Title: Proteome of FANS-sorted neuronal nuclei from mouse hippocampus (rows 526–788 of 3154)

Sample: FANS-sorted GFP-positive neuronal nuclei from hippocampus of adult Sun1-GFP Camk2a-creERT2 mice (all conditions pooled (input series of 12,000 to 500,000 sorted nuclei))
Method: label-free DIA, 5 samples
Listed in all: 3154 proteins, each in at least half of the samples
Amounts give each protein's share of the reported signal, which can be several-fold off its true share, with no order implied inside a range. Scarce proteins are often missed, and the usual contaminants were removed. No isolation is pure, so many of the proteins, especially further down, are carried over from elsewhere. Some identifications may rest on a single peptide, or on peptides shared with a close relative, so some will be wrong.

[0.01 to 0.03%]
Aaas (Aladin) [P58742]; usual location: nucleus and nuclear pore complex
Aatf (Protein AATF) [Q9JKX4]; usual location: nucleus and nucleolus
Ablim2 (Isoform of Q8BL65, Actin-binding LIM protein 2) [E9Q4K0]
Adam23 (Disintegrin and metalloproteinase domain-containing protein 23) [Q9R1V7]; usual location: cell membrane and secreted
Adnp (Activity-dependent neuroprotector homeobox protein) [Q9Z103]; usual location: nucleus and chromosome
Agap2 (Arf-GAP with GTPase, ANK repeat and PH domain-containing protein 2) [Q3UHD9]; usual location: cytoplasm and nucleus
Amph (Amphiphysin) [Q7TQF7]; usual location: cytoplasmic vesicle and secretory vesicle
Ank2 (Ankyrin-2) [Q8C8R3]; usual location: cytoplasm and cytoskeleton
Anks1b (Isoform of Q8BIZ1, Ankyrin repeat and sterile alpha motif domain containing 1B) [S4R2Q2]
Ap2m1 (AP-2 complex subunit mu) [P84091]; usual location: cell membrane and membrane
Arhgef2 (Rho guanine nucleotide exchange factor 2) [Q60875]; usual location: cytoplasm and cytoskeleton
Arid1a (AT-rich interactive domain-containing protein 1A) [A2BH40]; usual location: nucleus
Atp1b2 (Sodium/potassium-transporting ATPase subunit beta-2) [P14231]; usual location: cell membrane
Atp2a2 (Sarcoplasmic/endoplasmic reticulum calcium ATPase 2) [O55143]; usual location: endoplasmic reticulum and sarcoplasmic reticulum membrane
Atp5c1 (Isoform of Q91VR2, ATP synthase subunit gamma) [Q8C2Q8]
Atp5f1d (ATP synthase F(1) complex subunit delta, mitochondrial) [Q9D3D9]; usual location: mitochondrion
Atp6v1d (V-type proton ATPase subunit D) [P57746]; usual location: membrane and cytoplasmic vesicle
Bacc1 (BPTF-associated chromatin complex component 1) [Q9DCT6]; usual location: nucleus
Bop1 (Ribosome biogenesis protein BOP1) [P97452]; usual location: nucleus and nucleolus
Bsg (Basigin) [P18572]; usual location: cell membrane and photoreceptor inner segment
Bysl (Bystin) [O54825]; usual location: cytoplasm and nucleus
Cacna2d1 (Voltage-dependent calcium channel subunit alpha-2/delta-1) [O08532]; usual location: membrane and cell membrane
Camkv (CaM kinase-like vesicle-associated protein) [Q3UHL1]; usual location: cell membrane and cytoplasmic vesicle membrane
Cap1 (Adenylyl cyclase-associated protein 1) [P40124]; usual location: cell membrane
Capzb (F-actin-capping protein subunit beta) [P47757]; usual location: cytoplasm and cytoskeleton
Cdh2 (Cadherin-2) [P15116]; usual location: cell membrane and sarcolemma
Chd2 (Chromodomain-helicase-DNA-binding protein 2) [E9PZM4]; usual location: nucleus
Ckmt1 (Creatine kinase U-type, mitochondrial) [P30275]; usual location: mitochondrion
Crym (Ketimine reductase mu-crystallin) [O54983]; usual location: cytoplasm
Csnk2a1 (Casein kinase II subunit alpha) [Q60737]; usual location: nucleus
Ctnnb1 (Catenin beta-1) [Q02248]; usual location: cytoplasm and nucleus
Cyb5b (Cytochrome b5 type B) [Q9CQX2]; usual location: mitochondrion
Dcaf13 (DDB1- and CUL4-associated factor 13) [Q6PAC3]; usual location: nucleus and nucleolus
Ddb1 (DNA damage-binding protein 1) [Q3U1J4]; usual location: cytoplasm and nucleus
Ddx21 (Nucleolar RNA helicase 2) [Q9JIK5]; usual location: nucleus and nucleolus
Dlg3 (Isoform of P70175, Discs large MAGUK scaffold protein 3) [A2BEE9]
Dlst (Dihydrolipoyllysine-residue succinyltransferase component of 2-oxoglutarate dehydrogenase complex, mitochondrial) [Q9D2G2]; usual location: mitochondrion and nucleus
Dsp (Desmoplakin) [E9Q557]; usual location: cell junction and desmosome
Eef1a1 (Elongation factor 1-alpha 1) [P10126]; usual location: cytoplasm and nucleus
Eif6 (Eukaryotic translation initiation factor 6) [O55135]; usual location: cytoplasm and nucleus
Eno2 (Gamma-enolase) [P17183]; usual location: cytoplasm and cell membrane
Epb41l1 (Isoform of Q9Z2H5, Erythrocyte membrane protein band 4.1 like 1) [E9PV14]
Erlin1 (Erlin-1) [Q91X78]; usual location: endoplasmic reticulum
Fam120c (Constitutive coactivator of PPAR-gamma-like protein 2) [Q8C3F2]
Flywch1 (FLYWCH-type zinc finger-containing protein 1) [Q8CI03]; usual location: nucleus and chromosome
Ftsj3 (pre-rRNA 2'-O-ribose RNA methyltransferase FTSJ3) [Q9DBE9]; usual location: nucleus and nucleolus
Fus (RNA-binding protein FUS) [P56959]; usual location: nucleus
Gja1 (Gap junction alpha-1 protein) [P23242]; usual location: cell membrane and cell junction
Gm49601 (Gm49601 readthrough, Septin) [A0A338P6R8]
Gnai2 (Guanine nucleotide-binding protein G(i) subunit alpha-2) [P08752]; usual location: cytoplasm and cytoskeleton
Got1 (Aspartate aminotransferase, cytoplasmic) [P05201]; usual location: cytoplasm
Got2 (Aspartate aminotransferase, mitochondrial) [P05202]; usual location: mitochondrion and cell membrane
Gpm6b (Neuronal membrane glycoprotein M6-b) [P35803]; usual location: membrane and cell membrane
Grin2a (Glutamate receptor ionotropic, NMDA 2A) [P35436]; usual location: cell projection and dendritic spine
Gtpbp4 (GTP-binding protein 4) [Q99ME9]; usual location: nucleus and nucleolus
Hnrnpul1 (Heterogeneous nuclear ribonucleoprotein U-like protein 1) [Q8VDM6]; usual location: nucleus
Hpca (Neuron-specific calcium-binding protein hippocalcin) [P84075]; usual location: cytoplasm and cytosol
Hspa9 (Stress-70 protein, mitochondrial) [P38647]; usual location: mitochondrion and nucleus
Hspd1 (60 kDa heat shock protein, mitochondrial) [P63038]; usual location: mitochondrion
Hspe1 (10 kDa heat shock protein, mitochondrial) [Q64433]; usual location: mitochondrion
Idh3b (Isocitrate dehydrogenase) [Q91VA7]
Kdm1a (Lysine-specific histone demethylase 1A) [Q6ZQ88]; usual location: nucleus and chromosome
Kdm5b (Lysine-specific demethylase 5B) [Q80Y84]; usual location: nucleus
Kgd4 (Alpha-ketoglutarate dehydrogenase component 4) [Q9CQX8]; usual location: mitochondrion
Kmt2a (Histone-lysine N-methyltransferase 2A) [P55200]; usual location: nucleus
Kras (GTPase KRas) [P32883]; usual location: cell membrane and endomembrane system
Lin7c (Protein lin-7 homolog C) [O88952]; usual location: cell membrane and basolateral cell membrane
Lsm3 (U6 snRNA-associated Sm-like protein LSm3) [P62311]; usual location: nucleus
Lsm4 (U6 snRNA-associated Sm-like protein LSm4) [Q9QXA5]; usual location: nucleus
Lsm6 (U6 snRNA-associated Sm-like protein LSm6) [P62313]; usual location: cytoplasm and nucleus
Lsm7 (U6 snRNA-associated Sm-like protein LSm7) [Q9CQQ8]; usual location: nucleus
Lsm8 (U6 snRNA-associated Sm-like protein LSm8) [Q6ZWM4]; usual location: nucleus
Lyz1 (Lysozyme C-1) [P17897]; usual location: secreted
Mag (Myelin-associated glycoprotein) [P20917]; usual location: cell membrane and membrane raft
Mak16 (Protein MAK16 homolog) [Q8BGS0]; usual location: nucleus and nucleolus
Map4 (Isoform of P27546, Microtubule-associated protein) [A0A0G2JG35]
Mapk1 (Mitogen-activated protein kinase 1) [P63085]; usual location: cytoplasm and cytoskeleton
Mbnl1 (Isoform of Q9JKP5, Muscleblind like splicing factor 1) [A0A0A6YVV8]
Mdh1 (Malate dehydrogenase, cytoplasmic) [P14152]; usual location: cytoplasm and cytosol
Mlf2 (Myeloid leukemia factor 2) [Q99KX1]; usual location: cytoplasm and nucleus
Msl1 (Male-specific lethal 1 homolog) [Q6PDM1]; usual location: nucleus and nucleoplasm
Mta3 (Metastasis-associated protein MTA3) [Q924K8]; usual location: nucleus and cytoplasm
Mtatp8 (ATP synthase F(0) complex subunit 8) [P03930]; usual location: mitochondrion
Myo5a (Unconventional myosin-Va) [Q99104]
Myt1l (Myelin transcription factor 1-like protein) [P97500]; usual location: nucleus and chromosome
Napg (Gamma-soluble NSF attachment protein) [Q9CWZ7]; usual location: membrane and Golgi
Nat10 (RNA cytidine acetyltransferase) [Q8K224]; usual location: nucleus and nucleolus
Ndufa4 (Cytochrome c oxidase subunit NDUFA4) [Q62425]; usual location: mitochondrion
Ndufa5 (NADH dehydrogenase [ubiquinone] 1 alpha subcomplex subunit 5) [Q9CPP6]; usual location: mitochondrion
Ndufb3 (NADH dehydrogenase [ubiquinone] 1 beta subcomplex subunit 3) [Q9CQZ6]; usual location: mitochondrion
Ndufb7 (NADH dehydrogenase [ubiquinone] 1 beta subcomplex subunit 7) [Q9CR61]; usual location: mitochondrion
Ndufs5 (NADH dehydrogenase [ubiquinone] iron-sulfur protein 5) [Q99LY9]; usual location: mitochondrion
Ndufv2 (NADH dehydrogenase [ubiquinone] flavoprotein 2, mitochondrial) [Q9D6J6]; usual location: mitochondrion
Neurod6 (Neurogenic differentiation factor 6) [P48986]; usual location: nucleus
Nip7 (60S ribosome subunit biogenesis protein NIP7 homolog) [Q9CXK8]; usual location: nucleus and nucleolus
Nkrf (Isoform of Q8BY02, NF-kappaB repressing factor) [A0A668KL68]
Nme1 (Nucleoside diphosphate kinase A) [P15532]; usual location: cytoplasm and nucleus
Nova2 (RNA-binding protein Nova-2) [A0A1W2P872]; usual location: nucleus
Nsa2 (Ribosome biogenesis protein NSA2 homolog) [Q9CR47]; usual location: nucleus and nucleolus
Ntm (Neurotrimin) [Q99PJ0]; usual location: cell membrane
Nup155 (Nuclear pore complex protein Nup155) [Q99P88]; usual location: nucleus and nuclear pore complex
Nup160 (Nuclear pore complex protein Nup160) [Q9Z0W3]; usual location: nucleus and nuclear pore complex
Nup210 (Nuclear pore membrane glycoprotein 210) [Q9QY81]; usual location: nucleus and nuclear pore complex
Nup42 (Nucleoporin NUP42) [Q8CIC2]; usual location: nucleus and nuclear pore complex
Nup50 (Nuclear pore complex protein Nup50) [Q9JIH2]; usual location: nucleus and nuclear pore complex
Nup54 (Nuclear pore complex protein Nup54) [Q8BTS4]; usual location: nucleus and nuclear pore complex
Ogdh (2-oxoglutarate dehydrogenase complex component E1) [Q60597]; usual location: mitochondrion and nucleus
Opcml (Opioid binding protein/cell adhesion molecule-like) [G5E8G3]
Paf1 (RNA polymerase II-associated factor 1 homolog) [Q8K2T8]; usual location: nucleus
Pcbp2 (Poly(rC)-binding protein 2) [Q61990]; usual location: nucleus and cytoplasm
Pclo (Protein piccolo) [Q9QYX7]; usual location: presynaptic active zone
Pds5b (Sister chromatid cohesion protein PDS5 homolog B) [Q4VA53]; usual location: nucleus
Pebp1 (Phosphatidylethanolamine-binding protein 1) [P70296]; usual location: cytoplasm
Pfn2 (Profilin-2) [Q9JJV2]; usual location: cytoplasm and cytoskeleton
Pgam1 (Phosphoglycerate mutase 1) [Q9DBJ1]
Pnma8a (Paraneoplastic antigen-like protein 8A) [Q80VM8]
Pogz (Pogo transposable element with ZNF domain) [Q8BZH4]; usual location: nucleus and chromosome
Polr2g (DNA-directed RNA polymerase II subunit RPB7) [P62488]; usual location: nucleus
Ppan (Suppressor of SWI4 1 homolog) [Q91YU8]; usual location: nucleus and nucleolus
Ppp2r1a (Serine/threonine-protein phosphatase 2A 65 kDa regulatory subunit A alpha isoform) [Q76MZ3]; usual location: cytoplasm and nucleus
Prpf31 (U4/U6 small nuclear ribonucleoprotein Prp31) [Q8CCF0]; usual location: nucleus and cajal body
Prpf38a (Pre-mRNA-splicing factor 38A) [Q4FK66]; usual location: nucleus
Rab11b/Rab11a (Ras-related protein Rab-11B) [P46638]; usual location: recycling endosome membrane and cytoplasmic vesicle
Rab14 (Ras-related protein Rab-14) [Q91V41]; usual location: recycling endosome and early endosome membrane
Rab15 (Ras-related protein Rab-15) [Q8K386]; usual location: cell membrane
Rad21 (Double-strand-break repair protein rad21 homolog) [Q61550]; usual location: nucleus and chromosome
Rala (Ras-related protein Ral-A) [P63321]; usual location: cell membrane and cleavage furrow
Rbbp6 (E3 ubiquitin-protein ligase RBBP6) [P97868]; usual location: nucleus and nucleolus
Rpf2 (Ribosome production factor 2 homolog) [Q9JJ80]; usual location: nucleus and nucleolus
Rpl15 (Large ribosomal subunit protein eL15) [Q9CZM2]; usual location: cytoplasm
Rpl17 (Large ribosomal subunit protein uL22) [Q9CPR4]; usual location: cytoplasm
Rpl18 (Large ribosomal subunit protein eL18) [P35980]; usual location: cytoplasm and cytosol
Rpl21 (Large ribosomal subunit protein eL21) [O09167]; usual location: cytoplasm and cytosol
Rpl26 (Large ribosomal subunit protein uL24) [P61255]; usual location: cytoplasm
Rpl27 (Large ribosomal subunit protein eL27) [P61358]; usual location: cytoplasm and cytosol
Rpl4 (Large ribosomal subunit protein uL4) [Q9D8E6]; usual location: cytoplasm
Rpl7a (Large ribosomal subunit protein eL8) [P12970]; usual location: cytoplasm
Rps13 (Small ribosomal subunit protein uS15) [P62301]; usual location: cytoplasm and nucleus
Rps3a (Small ribosomal subunit protein eS1) [P97351]; usual location: cytoplasm and nucleus
Rtcb (RNA-splicing ligase RtcB homolog) [Q99LF4]; usual location: nucleus and cytoplasm
Sart1 (U4/U6.U5 tri-snRNP-associated protein 1) [Q9Z315]; usual location: nucleus
Septin3 (Neuronal-specific septin-3) [Q9Z1S5]; usual location: cytoplasm and cytoskeleton
Septin7 (Septin-7) [O55131]; usual location: cytoplasm and chromosome
Septin8 (Septin-8) [Q8CHH9]; usual location: cytoplasm and cytoskeleton
Sh3gl2 (Endophilin-A1) [Q62420]; usual location: cytoplasm and membrane
Shank1 (Isoform of D3YZU1, SH3 and multiple ankyrin repeat domains 1) [D3YZU5]
Shisa6 (Protein shisa-6) [Q3UH99]; usual location: postsynaptic density membrane
Slc25a22 (Mitochondrial glutamate carrier 1) [Q9D6M3]; usual location: mitochondrion
Slc3a2 (Amino acid transporter heavy chain SLC3A2) [P10852]; usual location: apical cell membrane and cell membrane
Smarca2 (SWI/SNF-related matrix-associated actin-dependent regulator of chromatin subfamily A member 2) [Q6DIC0]; usual location: nucleus
Smarca4 (SWI/SNF-related matrix-associated actin-dependent regulator of chromatin subfamily A member 4) [Q3TKT4]; usual location: nucleus
Smarcd2 (SWI/SNF-related matrix-associated actin-dependent regulator of chromatin subfamily D member 2) [Q99JR8]; usual location: nucleus
Smndc1 (Survival of motor neuron-related-splicing factor 30) [Q8BGT7]; usual location: nucleus and cajal body
Spen (Msx2-interacting protein) [Q62504]; usual location: nucleus
Srrm1 (Serine/arginine repetitive matrix protein 1) [Q52KI8]; usual location: nucleus
Syne2 (Isoform of Q6ZWQ0, Spectrin repeat containing, nuclear envelope 2) [E9QP46]
Synpo (Synaptopodin) [Q8CC35]; usual location: cytoplasm and cytoskeleton
Taf9b (Transcription initiation factor TFIID subunit 9B) [Q6NZA9]; usual location: nucleus
Tcof1 (Treacle protein) [O08784]; usual location: nucleus and nucleolus
Thoc3 (THO complex subunit 3) [Q8VE80]; usual location: nucleus
Thoc6 (THO complex subunit 6 homolog) [Q5U4D9]; usual location: nucleus
Thoc7 (THO complex subunit 7 homolog) [Q7TMY4]; usual location: cytoplasm and nucleus
Tmem209 (Transmembrane protein 209) [Q8BRG8]; usual location: membrane and nucleus
Tmod2 (Tropomodulin-2) [Q9JKK7]; usual location: cytoplasm and cytoskeleton
Tnr (Tenascin-R) [Q8BYI9]; usual location: secreted and extracellular space
Tor1aip1 (Torsin-1A-interacting protein 1) [Q921T2]; usual location: nucleus
Tpm1 (Isoform of P58771, Tropomyosin 1, alpha) [G5E8R0]
Tufm (Elongation factor Tu, mitochondrial) [Q8BFR5]; usual location: mitochondrion
Ubl5 (Ubiquitin-like protein 5) [Q9EPV8]; usual location: cytoplasm and nucleus
Utp14a (U3 small nucleolar RNA-associated protein 14 homolog A) [Q640M1]; usual location: nucleus and nucleolus
Utp18 (U3 small nucleolar RNA-associated protein 18 homolog) [Q5SSI6]; usual location: nucleus and nucleolus
Vapa (Vesicle-associated membrane protein-associated protein A) [Q9WV55]; usual location: endoplasmic reticulum and cell membrane
Vps72 (Vacuolar protein sorting-associated protein 72 homolog) [Q62481]; usual location: nucleus
Zc3h11a (Zinc finger CCCH domain-containing protein 11A) [Q6NZF1]; usual location: nucleus
Zc3h18 (Zinc finger CCCH domain-containing protein 18) [Q0P678]; usual location: nucleus
Zfp512b (Isoform of Q6PHP4, Zinc finger protein 512B) [B7ZCR6]
Zfp532 (Isoform of Q6NXK2, Zinc finger protein 532) [S4R2I9]
Znf346 (Zinc finger protein 346) [Q9R0B7]; usual location: nucleus and nucleolus
Znf592 (Zinc finger protein 592) [Q8BHZ4]; usual location: nucleus
Zrsr2-ps1 (U2 small nuclear ribonucleoprotein auxiliary factor 35 kDa subunit-related protein 2-like) [Q64707]; usual location: nucleus

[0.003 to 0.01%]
Aak1 (AP2-associated protein kinase 1) [Q3UHJ0]; usual location: cell membrane and membrane
Actn4 (Isoform of P57780, Actinin alpha 4) [E9Q2W9]
Adam11 (Disintegrin and metalloproteinase domain-containing protein 11) [Q9R1V4]; usual location: presynaptic cell membrane and perikaryon
Adarb1 (Double-stranded RNA-specific editase 1) [Q91ZS8]; usual location: nucleus and nucleolus
Add2 (Beta-adducin) [Q9QYB8]; usual location: cytoplasm and cytoskeleton
Adgb (Androglobin) [G3UZ78]; usual location: cell projection and cilium
Ago2 (Protein argonaute-2) [Q8CJG0]; usual location: cytoplasm and p-body
Atp5f1e (ATP synthase F(1) complex subunit epsilon, mitochondrial) [P56382]; usual location: mitochondrion
Atp5mf (ATP synthase F(0) complex subunit f, mitochondrial) [P56135]; usual location: mitochondrion
Atp5po (ATP synthase peripheral stalk subunit OSCP, mitochondrial) [Q9DB20]; usual location: mitochondrion
Atp6v0d1 (V-type proton ATPase subunit d 1) [P51863]; usual location: membrane and lysosome
Baiap2 (BAR/IMD domain-containing adapter protein 2) [Q8BKX1]; usual location: cytoplasm and membrane
Bptf (Bromodomain PHD finger transcription factor) [A2A654]
Brd7 (Bromodomain-containing protein 7) [O88665]; usual location: nucleus and chromosome
Brk1 (Protein BRICK1) [Q91VR8]; usual location: cytoplasm and cytoskeleton
Cadps (Calcium-dependent secretion activator 1) [Q80TJ1]; usual location: synapse and cytoplasmic vesicle
Cbln1 (Cerebellin-1) [Q9R171]; usual location: secreted and postsynaptic cell membrane
Ccdc177 (Coiled-coil domain-containing protein 177) [Q3UHB8]
Ccsap (Centriole, cilia and spindle-associated protein) [Q8QZT2]; usual location: cytoplasm and cytoskeleton
Cdc73 (Parafibromin) [Q8JZM7]; usual location: nucleus
Chchd3 (Isoform of Q9CRB9, Coiled-coil-helix-coiled-coil-helix domain containing 3) [D3Z0L4]
Cnksr2 (Connector enhancer of kinase suppressor of ras 2) [Q80YA9]; usual location: cytoplasm and membrane
Ctnna2 (Catenin alpha-2) [Q61301]; usual location: cell membrane and cytoplasm
Ddx51 (ATP-dependent RNA helicase DDX51) [Q6P9R1]; usual location: nucleus and nucleolus
Ddx52 (Probable ATP-dependent RNA helicase DDX52) [Q8K301]; usual location: nucleus and nucleolus
Dnm1l (Dynamin-1-like protein) [Q8K1M6]; usual location: cytoplasm and cytosol
Dync1h1 (Cytoplasmic dynein 1 heavy chain 1) [Q9JHU4]; usual location: cytoplasm and cytoskeleton
Eef1g (Elongation factor 1-gamma) [Q9D8N0]
Ehmt1 (Histone-lysine N-methyltransferase EHMT1) [Q5DW34]; usual location: nucleus and chromosome
Ehmt2 (Histone-lysine N-methyltransferase EHMT2) [Q9Z148]; usual location: nucleus and chromosome
Epb41l3 (Isoform of Q9WV92, Erythrocyte membrane protein band 4.1 like 3) [D0VYV6]
Erc2 (ERC protein 2) [Q6PH08]; usual location: cytoplasm and synapse
Exog (Nuclease EXOG, mitochondrial) [Q8C163]; usual location: mitochondrion
Glud1 (Glutamate dehydrogenase 1, mitochondrial) [P26443]; usual location: mitochondrion and endoplasmic reticulum
Gpi (Glucose-6-phosphate isomerase) [P06745]; usual location: cytoplasm and secreted
Hcfc1 (Host cell factor 1) [Q61191]; usual location: nucleus and cytoplasm
Jup (Junction plakoglobin) [Q02257]; usual location: cell junction and adherens junction
Kpna4 (Importin subunit alpha-3) [O35343]; usual location: cytoplasm and nucleus
Larp7 (La-related protein 7) [Q05CL8]; usual location: nucleus and nucleoplasm
Moap1 (Modulator of apoptosis 1) [Q9ERH6]; usual location: cytoplasm and cytosol
Msi2 (RNA-binding protein Musashi homolog 2) [Q920Q6]; usual location: cytoplasm
Myh9 (Myosin-9) [Q8VDD5]; usual location: cytoplasm and cytoskeleton
Nacc1 (Nucleus accumbens-associated protein 1) [Q7TSZ8]; usual location: nucleus and cytoplasm
Ncor1 (Isoform of Q60974, Nuclear receptor co-repressor 1) [Q5RIM6]
Ndc1 (Nucleoporin NDC1) [Q8VCB1]; usual location: nucleus and nuclear pore complex
Ndufa11 (NADH dehydrogenase [ubiquinone] 1 alpha subcomplex subunit 11) [Q9D8B4]; usual location: mitochondrion
Ndufs3 (NADH dehydrogenase [ubiquinone] iron-sulfur protein 3, mitochondrial) [Q9DCT2]; usual location: mitochondrion
Nfix (Nuclear factor 1 X-type) [P70257]; usual location: nucleus
Pakap (PALM2-AKAP2 fusion protein) [O54931]; usual location: apical cell membrane
Pcdh1 (Isoform of Q8CFX3, Protocadherin 1) [F7BJK1]
Phf10 (PHD finger protein 10) [Q9D8M7]; usual location: nucleus
Phgdh (D-3-phosphoglycerate dehydrogenase) [Q61753]
Ppih (Peptidyl-prolyl cis-trans isomerase H) [Q9D868]; usual location: nucleus and cytoplasm
Ppp3cb (Serine/threonine-protein phosphatase 2B catalytic subunit beta isoform) [P48453]; usual location: cytoplasm
Prdx1 (Peroxiredoxin-1) [P35700]; usual location: cytoplasm
Prdx2 (Peroxiredoxin-2) [Q61171]; usual location: cytoplasm
Prr3 (Proline-rich protein 3) [Q811B5]
Ptn (Pleiotrophin) [P63089]; usual location: secreted
Qdpr (Dihydropteridine reductase) [Q8BVI4]
Rbbp5 (Retinoblastoma-binding protein 5) [Q8BX09]; usual location: nucleus
Rbm10 (RNA-binding protein 10) [Q99KG3]; usual location: nucleus
Rhob (Rho-related GTP-binding protein RhoB) [P62746]; usual location: late endosome membrane and cell membrane
Rpl11 (Large ribosomal subunit protein uL5) [Q9CXW4]; usual location: nucleus and nucleolus
Rpl23a (Large ribosomal subunit protein uL23) [P62751]; usual location: cytoplasm and nucleus
Rpl27a (Large ribosomal subunit protein uL15) [P14115]; usual location: cytoplasm
Rpl6 (Large ribosomal subunit protein eL6) [P47911]; usual location: cytoplasm and cytosol
Rprd2 (Regulation of nuclear pre-mRNA domain-containing protein 2) [Q6NXI6]
Rps5 (Small ribosomal subunit protein uS7) [P97461]; usual location: cytoplasm and nucleus
Sap130 (Histone deacetylase complex subunit SAP130) [Q8BIH0]; usual location: nucleus
Shank2 (SH3 and multiple ankyrin repeat domains protein 2) [Q80Z38]; usual location: apical cell membrane and cytoplasm
Shank3 (SH3 and multiple ankyrin repeat domains protein 3) [Q4ACU6]; usual location: cytoplasm and synapse
Slc1a4 (Neutral amino acid transporter A) [O35874]; usual location: membrane and melanosome
Slc25a12 (Electrogenic aspartate/glutamate antiporter SLC25A12, mitochondrial) [Q8BH59]; usual location: mitochondrion
Slc25a3 (Solute carrier family 25 member 3) [Q8VEM8]; usual location: mitochondrion
Slc6a1 (Sodium- and chloride-dependent GABA transporter 1) [P31648]; usual location: cell membrane and presynapse
Snrnp27 (U4/U6.U5 small nuclear ribonucleoprotein 27 kDa protein) [Q8K194]; usual location: nucleus
Uqcrb (Cytochrome b-c1 complex subunit 7) [Q9D855]; usual location: mitochondrion
Wdr46 (WD repeat-containing protein 46) [Q9Z0H1]; usual location: nucleus and nucleolus
Wrnip1 (ATPase WRNIP1) [Q91XU0]; usual location: nucleus and cytoplasm
Wtap (Isoform of Q9ER69, Pre-mRNA-splicing regulator WTAP) [E0CYH0]
Zbtb44 (Zinc finger and BTB domain-containing protein 44) [Q8R0A2]; usual location: nucleus
Zfr2 (Zinc finger RNA binding protein 2) [E9Q5M4]
Znf22 (Zinc finger protein 22) [Q9ERU3]; usual location: nucleus